**Rmet_5877 Putative branched-chain amino acid ABC transporter, periplasmic component, Cupriavidus metallidurans**

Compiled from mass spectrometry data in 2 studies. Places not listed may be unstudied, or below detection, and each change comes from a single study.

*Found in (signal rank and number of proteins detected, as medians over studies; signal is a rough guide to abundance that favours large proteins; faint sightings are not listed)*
- cultured cells	no. 820 of 2100 (2 studies, 320 to 1300)

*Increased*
- copper (5 h) vs untreated, in Cupriavidus metallidurans CH34 cells in mineral water: quantified only in Cu 5 h (n=3)
- copper (24 h) vs untreated, in Cupriavidus metallidurans CH34 cells in mineral water: quantified only in Cu 24 h (n=3)
- copper ions (2 days) vs untreated, in Cupriavidus metallidurans CH34 cells in mineral water: quantified only in Cu 2 d (n=3)
- copper ions (3 days) vs untreated, in Cupriavidus metallidurans CH34 cells in mineral water: quantified only in Cu 3 d (n=3)
- copper ions (4 days) vs untreated, in Cupriavidus metallidurans CH34 cells in mineral water: quantified only in Cu 4 d (n=3)